== Pyrophosphate ==

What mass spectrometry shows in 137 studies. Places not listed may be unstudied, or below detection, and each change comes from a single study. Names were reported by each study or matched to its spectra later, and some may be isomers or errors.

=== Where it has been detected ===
blood plasma (Homo sapiens) — 17 studies
liver (Mus musculus) — 12 studies
blood serum (Mus musculus) — 8 studies
heart (Mus musculus) — 6 studies
infected red blood cells (Plasmodium falciparum with Homo sapiens) — 6 studies
blood plasma (Mus musculus) — 5 studies
bone marrow-derived macrophages (Mus musculus) — 5 studies
cultured cells (Escherichia coli) — 4 studies
red blood cells (Homo sapiens) — 4 studies
lung (Mus musculus) — 4 studies
skeletal muscle (Mus musculus) — 4 studies
liver (Rattus norvegicus) — 4 studies
cultured cells (Saccharomyces cerevisiae) — 4 studies
blood serum (Homo sapiens) — 3 studies
brain (Mus musculus) — 3 studies
kidney (Mus musculus) — 3 studies
heart (Rattus norvegicus) — 3 studies
platelets (Homo sapiens) — 2 studies
A375 cells (Homo sapiens) — 2 studies
left ventricle (Homo sapiens) — 2 studies
peritoneal macrophages (Mus musculus) — 2 studies
spleen (Mus musculus) — 2 studies
hippocampus (Mus musculus) — 2 studies
blood plasma (Rattus norvegicus) — 2 studies
cultured cells (Acinetobacter johnsonii) — 1 study
cultured cells (Acinetobacter radioresistens) — 1 study
bulb (Allium sativum) — 1 study
inflorescence (Arabidopsis thaliana) — 1 study
leaf (Arabidopsis thaliana) — 1 study
root (Arabidopsis thaliana) — 1 study
cultured cells (Auxenochlorella protothecoides) — 1 study
blood plasma (Bos taurus) — 1 study
uterine fluid (Bos taurus) — 1 study
biceps femoris muscle (Canis lupus familiaris) — 1 study
long digital extensor muscle (Canis lupus familiaris) — 1 study
larva (Danio rerio) — 1 study
whole body (Drosophila melanogaster) — 1 study
head (Drosophila melanogaster) — 1 study
fruit (Fragaria x ananassa) — 1 study
MDA-MB-468 cells (Homo sapiens) — 1 study
scalp (Homo sapiens) — 1 study
PC-3 cells (Homo sapiens) — 1 study
K562 cells (Homo sapiens) — 1 study
fibroblasts (Homo sapiens) — 1 study
MCF7 cells (Homo sapiens) — 1 study
NCI/ADR-RES cells (Homo sapiens) — 1 study
liver (Homo sapiens) — 1 study
induced neurons (Homo sapiens) — 1 study
saliva (Homo sapiens) — 1 study
hPSC-derived Schwann cells (Homo sapiens) — 1 study
cerebellum (Homo sapiens) — 1 study
inferior temporal gyrus (Homo sapiens) — 1 study
rectal tumor (Homo sapiens) — 1 study
CD8 CAR-T cells (Homo sapiens) — 1 study
MDA-MB-453 cells (Homo sapiens) — 1 study
MIA PaCa-2 cells (Homo sapiens) — 1 study
HEK293 cells (Homo sapiens) — 1 study
blood (Homo sapiens) — 1 study
A375-VR cells (Homo sapiens) — 1 study
right atrium (Homo sapiens) — 1 study
right ventricle (Homo sapiens) — 1 study
MDS-L cells (Homo sapiens) — 1 study
leaf (Lactuca sativa) — 1 study
fruit (Malus domestica) — 1 study
pupa (Megachile rotundata) — 1 study
brain (Mesocricetus auratus) — 1 study
juvenile (Metacarcinus magister) — 1 study
blood plasma (Mirounga angustirostris) — 1 study
hindbrain (Mus musculus) — 1 study
gastrocnemius muscle (Mus musculus) — 1 study
heart left ventricle (Mus musculus) — 1 study
blood (Mus musculus) — 1 study
cecal contents (Mus musculus with Clostridium sporogenes) — 1 study
feces (Mus musculus with Clostridium sporogenes) — 1 study
urine (Mus musculus) — 1 study
soft tissue sarcoma (Mus musculus) — 1 study
cecal contents (Mus musculus with Bacteroides thetaiotaomicron with Clostridium sporogenes with Escherichia coli) — 1 study
cecal contents (Mus musculus with Bacteroides thetaiotaomicron with Clostridium sporogenes with Escherichia coli with Clostridioides difficile) — 1 study
podocytes (Mus musculus) — 1 study
macrophages (Mus musculus) — 1 study
macrophages (Mus musculus with Homo sapiens) — 1 study
peritoneal macrophages (Mus musculus with Homo sapiens) — 1 study
red blood cells (Mus musculus) — 1 study
duodenum (Mus musculus) — 1 study
colon (Mus musculus) — 1 study
skeletal muscle (tibialis anterior) (Mus musculus) — 1 study
skeletal muscle (upper arm) (Mus musculus) — 1 study
hematopoietic stem and progenitor cells (Mus musculus) — 1 study
CD8+ T cells (Mus musculus) — 1 study
blood CD8+ T cells (Mus musculus) — 1 study
spleen and lymph node CD8+ T cells (Mus musculus) — 1 study
cortex (Mus musculus) — 1 study
dorsal vagal complex (Mus musculus) — 1 study
peripheral blood mononuclear cells (Mus musculus) — 1 study
spleen macrophages (Mus musculus) — 1 study
liver macrophages (Mus musculus) — 1 study
CAR-T cells (Mus musculus) — 1 study
CD8 CAR-T cells (Mus musculus) — 1 study
bone marrow-derived macrophages (Mus musculus with Escherichia coli) — 1 study
extensor digitorum longus muscle (Mus musculus) — 1 study
soleus muscle (Mus musculus) — 1 study
leaf (Ocimum basilicum) — 1 study
skeletal muscle (Oryctolagus cuniculus) — 1 study
cultured cells (Plasmodium falciparum) — 1 study
infected red blood cells (Plasmodium falciparum) — 1 study
brain (Rattus norvegicus) — 1 study
duodenum (Rattus norvegicus) — 1 study
ileum (Rattus norvegicus) — 1 study
blood serum (Rattus norvegicus) — 1 study
esophageal epithelium (Rattus norvegicus) — 1 study
cultured cells (Salmonella enterica) — 1 study
cultured cells (Salmonella enterica subsp. enterica serovar Typhimurium) — 1 study
fruit (Solanum lycopersicum) — 1 study
cultured cells (Staphylococcus aureus) — 1 study
skeletal muscle (Sus scrofa) — 1 study

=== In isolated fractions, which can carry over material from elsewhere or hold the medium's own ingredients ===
cultured cells, culture medium (Acinetobacter johnsonii) — 1 study
cultured cells, culture medium (Acinetobacter radioresistens) — 1 study
cultured cells, culture medium (Escherichia coli) — 1 study
cardiac fibroblasts, culture medium (Homo sapiens) — 1 study
culture medium (Mus musculus) — 1 study

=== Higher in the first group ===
human A375 melanoma cells; ranolazine vs no ranolazine in vemurafenib-resistant cells: 1.6-fold (n=4)
plasma of adult male Sprague-Dawley rats; albiflorin vs saline, in chronically stressed rats: 3.4-fold (n=8)
serum of adult mice; lung epithelial KrasG12D induction vs wild type, both given tamoxifen: 2.6-fold (n=5)
cecal contents of gnotobiotic Swiss Webster mice colonized with B. thetaiotaomicron, C. sporogenes and E. coli; wild-type vs toxin-deficient C. difficile R20291 infection: 1.5-fold (n=5)
human NCI/ADR-RES cancer cells; MITOx30 (25 µM, 12 h) vs vehicle: 2-fold (n=4)
differentiated mouse podocyte cell line cells; Tug1 knockdown vs pLKO control: 1.9-fold (n=3)

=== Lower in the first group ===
blood plasma of fasting northern elephant seals; 60 min vs 0 min after glucose tolerance test without GLP-1, late fasting: 2-fold (n=5)
bone marrow-derived macrophages from mice; LPS + IFN-gamma (18 h) vs untreated, in wild-type cells: 5.1-fold (n=4)
bone marrow-derived macrophages from mice; LPS + IFN-gamma (18 h) vs untreated, in Hif1a knockout cells: 5.6-fold (n=4)
cortex of microwave-fixed adult mice; streptozotocin-induced type 1 diabetes vs vehicle: 1.8-fold (n=7)
cells of Staphylococcus aureus hVISA strain MM66; VISA mutant 3 vs parent strain MM66: 1.6-fold (n=3)
Saccharomyces cerevisiae cells grown in YPAD medium; concanamycin A vs DMSO, wild-type: 6.5-fold (n=4)
met6 knockout Saccharomyces cerevisiae CEN.PK cells; 2 h methionine removal vs 0 h (methionine-supplemented): 2.3-fold (n=3)
culture medium conditioned by activated mouse OT-I CD8+ T cells vs cell culture medium without cells, incubated for 30 h; medium after 30 h of activated T cell culture vs blank medium at 30 h: 1.6-fold (n=3)
dorsal vagal complex of microwave-fixed adult mice; streptozotocin-induced type 1 diabetes vs vehicle: 3.6-fold (n=8)
hippocampus of microwave-fixed adult mice; streptozotocin-induced type 1 diabetes vs vehicle: 1.8-fold (n=8)
magnetically purified Plasmodium falciparum 3D7 trophozoite-infected human red blood cells vs uninfected human red blood cells; P. falciparum-infected vs uninfected red blood cells, both untreated: 59-fold (n=3, technical repeats)
purified 3D7 Plasmodium falciparum-infected human red blood cells; MMV1578884 (10x IC50, 2.5 h) vs no drug: 1.8-fold (n=3)
human K562 cells; 1000 nM methotrexate (24 h) vs vehicle: 1.7-fold (n=10)
liver of adult mice; iron dextran infusion vs saline infusion, without irradiation: 1.6-fold (n=4)
liver of aged mice vs liver of aged C57BL/6 mice; beta-thalassemia model vs wild type: 1.7-fold (n=9)
liver macrophages from adult female mice; beta-thalassemia (Hbbth3/+) vs wild type: 1.6-fold (n=11)
differentiated mouse podocyte cell line cells; Pgc1-alpha overexpression vs Tug1 knockdown alone: 2.4-fold (n=3)
spleen of mice; 7 Gy irradiation vs not irradiated, both iron-infused: 2.4-fold (n=5)
spleen of mice; 8 Gy irradiation vs not irradiated, both iron-infused: 2.2-fold (n=5)
spleen of mice; 9 Gy irradiation vs not irradiated, both iron-infused: 2.3-fold (n=5)